# Arpc2, Actin-related protein 2/3 complex subunit 2, Rattus norvegicus [P85970]

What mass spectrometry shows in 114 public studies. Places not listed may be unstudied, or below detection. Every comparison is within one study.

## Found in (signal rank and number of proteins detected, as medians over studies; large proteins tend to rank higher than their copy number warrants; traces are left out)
• lateral septum  rank 76 of 3800 (1 study)
• glomerulus  rank 150 of 6200 (1 study)
• NR8383 cells  rank 170 of 3700 (2 studies, 160 to 180)
• thymus  rank 190 of 3800 (1 study)
• spleen  rank 180 of 2600 (1 study)
• cultured neuronal cells  rank 280 of 6300 (1 study)
• oligodendrocyte precursor cells  rank 220 of 3400 (1 study)
• hippocampus  rank 240 of 3800 (10 studies, middle half 210 to 430)
• medial prefrontal cortex  rank 280 of 4500 (1 study)
• medial amygdala  rank 290 of 4500 (1 study)
• frontal cortex  rank 330 of 5800 (2 studies, 280 to 380)
• cerebral cortex  rank 320 of 3900 (1 study)
• lung  rank 380 of 5100 (3 studies, 270 to 570)
• kidney tubules  rank 410 of 5900 (1 study)
• R28 cells  rank 370 of 4200 (1 study)
• NR8383 macrophages  rank 220 of 1300 (1 study)
• brain  rank 330 of 3100 (8 studies, middle half 280 to 410)
• neocortex  rank 340 of 3300 (1 study)
• cerebellum molecular layer  rank 440 of 5100 (1 study)
• INS-1E cells  rank 490 of 6300 (2 studies, 480 to 500)
• primitive heart tube  rank 540 of 7100 (1 study)
• heart primordium  rank 570 of 7200 (1 study)
• nucleus accumbens  rank 540 of 5900 (2 studies, 160 to 920)
• cochlea  rank 330 of 2000 (1 study)
• cerebellar white matter  rank 520 of 4900 (1 study)
• bone marrow mesenchymal stromal cells  rank 640 of 7300 (1 study)
• INS-1 832/13 cells  rank 430 of 3200 (1 study)
• colon  rank 320 of 1800 (1 study)
• prostate  rank 490 of 3900 (1 study)
• cortical neurons  rank 460 of 3300 (2 studies, 250 to 670)
• Sertoli cells  rank 540 of 4400 (1 study)
• neurointermediate lobe of pituitary  rank 700 of 7400 (2 studies, 430 to 970)
• RCS cells  rank 500 of 3400 (1 study)
• PC12 cells  rank 540 of 3600 (3 studies, 180 to 950)
• left ventricle  rank 670 of 5400 (1 study)
• skin  rank 250 of 780 (1 study)
• cardiac fibroblasts  rank 480 of 2800 (1 study)
• astrocytes  rank 450 of 2200 (2 studies, 410 to 490)
• cardiomyocytes  rank 570 of 3500 (4 studies, 510 to 1300)
• left atrium  rank 750 of 5600 (1 study)
• right atrium  rank 760 of 5700 (1 study)
• kidney  rank 670 of 4000 (6 studies, 450 to 1100)
• C6 cells  rank 360 of 1100 (2 studies, 230 to 480)
• spinal cord  rank 830 of 5500 (4 studies, 480 to 1600)
• biotube graft  rank 460 of 1600 (1 study)
• cardiomyocyte-neuron co-culture  rank 580 of 2500 (1 study)
• right ventricle  rank 660 of 3200 (2 studies, 620 to 700)
• trigeminal ganglion  rank 820 of 4800 (1 study)
• saliva  rank 230 of 360 (1 study)
• bronchoalveolar lavage fluid  rank 420 of 1100 (1 study)
• periodontal ligament  rank 320 of 600 (1 study)
• heart ventricle  rank 600 of 2100 (1 study)
• liver  rank 790 of 3300 (13 studies, middle half 740 to 970)
• ovary  rank 700 of 2400 (1 study)
• spermatocytes  rank 960 of 4300 (1 study)
• spermatids  rank 990 of 4200 (1 study)
• INS-1 cells  rank 1100 of 5000 (1 study)
• heart left ventricle  rank 910 of 3300 (4 studies, 420 to 1100)
• heart  rank 890 of 3200 (10 studies, middle half 780 to 920)
• atrial cardiomyocytes  rank 1100 of 4400 (1 study)
• skeletal muscle  rank 910 of 2600 (2 studies, 690 to 1100)
• testis  rank 1000 of 3000 (4 studies, 700 to 1600)
• urine  rank 870 of 1900 (1 study)
• muscle  rank 760 of 1400 (1 study)
• primary hepatocytes  rank 940 of 2200 (1 study)
• visual cortex  rank 980 of 1900 (1 study)
• spinal dorsal horn  rank 990 of 1700 (1 study)
• submandibular gland  rank 1800 of 4700 (1 study)

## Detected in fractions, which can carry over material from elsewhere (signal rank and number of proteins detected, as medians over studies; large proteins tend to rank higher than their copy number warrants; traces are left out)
• INS-1E cells, cytoplasm  rank 180 of 6800 (1 study)
• NR8383 cells, culture medium  rank 62 of 780 (1 study)
• cultured neuronal cells, culture medium  rank 170 of 2900 (1 study)
• cultured neurons, membranes  rank 170 of 2300 (1 study)
• brain, synaptic vesicles  rank 170 of 2300 (2 studies, 120 to 220)
• hippocampus, synaptoneurosomes  rank 260 of 3800 (1 study)
• prefrontal cortex, synaptosomes  rank 180 of 1800 (1 study)
• INS-1E cells, nucleus  rank 510 of 9300 (1 study)
• frontal cortex, synaptosomes  rank 460 of 6700 (1 study)
• hippocampus, synaptosomes  rank 270 of 2100 (1 study)
• spleen, extracellular matrix extract  rank 140 of 480 (1 study)
• prefrontal cortex, cytosol  rank 240 of 1200 (2 studies)
• prefrontal cortex, synaptosol  rank 210 of 850 (1 study)
• PC12 cells, culture medium  rank 320 of 1900 (1 study)
• prefrontal cortex, non-synaptic mitochondria  rank 230 of 960 (1 study)
• striatum, membranes  rank 370 of 2400 (1 study)
• outer renal cortex, depleted of abundant proteins  rank 420 of 1500 (1 study)
• juxtamedullary renal cortex, depleted of abundant proteins  rank 420 of 1500 (1 study)
• spermatids, manchette  rank 500 of 1700 (1 study)
• right ventricle, mitochondria  rank 640 of 2500 (1 study)
• L6 myoblasts, membranes  rank 1300 of 6200 (1 study)

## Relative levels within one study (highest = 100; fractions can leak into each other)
• brain 100, spleen 89, lung 68, kidney 52, down to skeletal muscle 19
• lung 100, kidney 87, skeletal muscle 41, testis 30
• fractions of INS-1E cells: cytoplasm 100, nucleus 42, whole 25, membranes 2

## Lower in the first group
• ATG5 knockout vs wild type — rat PC12 cells (total cell lysate) — 1.6× (n=3)

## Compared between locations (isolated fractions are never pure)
• synaptic vesicle fraction vs synaptosome fraction — Rattus norvegicus brain — 1.7× higher (n=3)
• brain vs liver — Rattus norvegicus — 1.9× higher (n=3)
• cytoplasm vs total lysate — Rattus norvegicus INS-1E cells — 2.8× higher (n=3)
• membrane fraction vs total lysate — Rattus norvegicus INS-1E cells — 12× lower (n=3)
• nucleus vs total lysate — Rattus norvegicus INS-1E cells — 1.6× higher (n=3)
• tubules vs glomeruli, after ex vivo perifusion — Rattus norvegicus — 2.5× lower (n=3)
• liver vs brain — Rattus norvegicus — 3× lower (n=8, technical repeats)
• skeletal muscle vs liver, both fresh frozen — Rattus norvegicus — 1.7× lower (n=4)
• leg muscle vs kidney — Rattus norvegicus — 1.9× lower (n=4)
• testis vs liver, both fresh frozen — Rattus norvegicus — 1.7× lower (n=4)
• testis vs kidney — Rattus norvegicus — 2.8× lower (n=4)